TG 15:0_32:1

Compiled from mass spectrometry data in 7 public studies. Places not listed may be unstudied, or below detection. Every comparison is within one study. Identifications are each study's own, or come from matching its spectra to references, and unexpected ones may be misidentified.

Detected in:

  blood plasma (Homo sapiens) | 2 studies
  blood serum (Homo sapiens) | 1 study
  umbilical cord blood plasma (Homo sapiens) | 1 study
  MCF-7 cells (Homo sapiens) | 1 study
  T-47D cells (Homo sapiens) | 1 study
  A549 cells (Homo sapiens) | 1 study
  bone marrow-derived macrophages (Mus musculus) | 1 study

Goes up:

  bone marrow-derived macrophages from male C57BL/6J mice; TLR7 ligand (48 h) vs untreated: quantified only in TLR7 (n=4)
  bone marrow-derived macrophages from male C57BL/6J mice; TLR9 ligand (48 h) vs untreated: quantified only in TLR9 (n=4)
  bone marrow-derived macrophages from male C57BL/6J mice; TLR2 ligand (48 h) vs no ligand, both preloaded with acetylated LDL: 1.9-fold (n=4)
  bone marrow-derived macrophages from male C57BL/6J mice; TLR3 ligand (48 h) vs no ligand, both preloaded with acetylated LDL: 3.7-fold (n=4); this study has 3 more such comparisons
  bone marrow-derived macrophages differentiated in culture from C57BL/6J mice; TLR2 ligand (24 h) vs untreated: 2-fold (n=4)
  bone marrow-derived macrophages differentiated in culture from C57BL/6J mice; TLR7 ligand (24 h) vs untreated: 2.1-fold (n=4)
  bone marrow-derived macrophages differentiated in culture from C57BL/6J mice; TLR9 ligand (24 h) vs untreated: 2.4-fold (n=4)
  bone marrow-derived macrophages differentiated in culture from C57BL/6J mice; TLR2 ligand (48 h) vs untreated: 7.9-fold (n=4); this study has 4 more such comparisons
  bone marrow-derived macrophages from C57BL/6J mice; TLR2 ligand (48 h) vs untreated: quantified only in WT TLR2 (n=4)
  bone marrow-derived macrophages from C57BL/6J mice; TLR7 ligand (48 h) vs untreated: quantified only in WT TLR7 (n=4)
  bone marrow-derived macrophages from C57BL/6J mice; TLR9 ligand (48 h) vs untreated: quantified only in WT TLR9 (n=4)
  bone marrow-derived macrophages from C57BL/6J mice, wild-type; interferon-beta vs untreated: 2.5-fold (n=4)
  bone marrow-derived macrophages from C57BL/6J mice, wild-type; interferon-gamma vs untreated: 3.1-fold (n=4)
  bone marrow-derived macrophages from C57BL/6J mice, wild-type; TLR3 ligand vs untreated: 7.3-fold (n=4)
  bone marrow-derived macrophages from C57BL/6J mice, wild-type; TLR4 ligand vs untreated: 20-fold (n=4); this study has 2 more such comparisons
  human MCF-7 breast cancer cells; giredestrant (1 nM, 7 days) vs DMSO: 1.8-fold (n=4)
  human MCF-7 breast cancer cells; giredestrant plus palbociclib (7 days) vs DMSO: 2.6-fold (n=4)

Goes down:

  human T-47D breast cancer cells; giredestrant plus palbociclib (7 days) vs DMSO: 1.8-fold (n=4)